== Free amino acids in wild-type Staphylococcus aureus cells grown without glucose ==

Wild-type Staphylococcus aureus was grown for 4 hours in tryptic soy broth lacking dextrose, then washed and extracted. Twenty amino acids and related metabolites, including ornithine and citrulline, were quantified by targeted LC-MS/MS. Without glucose, amino acids from the peptone-rich broth serve as major carbon sources.

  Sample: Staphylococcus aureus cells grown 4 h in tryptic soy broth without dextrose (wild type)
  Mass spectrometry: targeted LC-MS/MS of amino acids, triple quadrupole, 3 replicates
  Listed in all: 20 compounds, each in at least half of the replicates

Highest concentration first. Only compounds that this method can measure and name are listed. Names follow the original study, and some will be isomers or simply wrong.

Glutamic acid; Aspartic acid; Proline; Ornithine; Lysine; Glutamine; Leucine; Valine; Asparagine; Citrulline; Methionine; Phenylalanine; Isoleucine; Tyrosine; Serine; Glycine: seen in 2 of 3; Tryptophan; Arginine; Threonine; Histidine.

Glutamate dominates the intracellular pool, followed by aspartate, proline and ornithine. This fits the central role of glutamate in nitrogen metabolism and of proline as an osmoprotectant in staphylococci. Histidine, threonine and arginine are among the least abundant.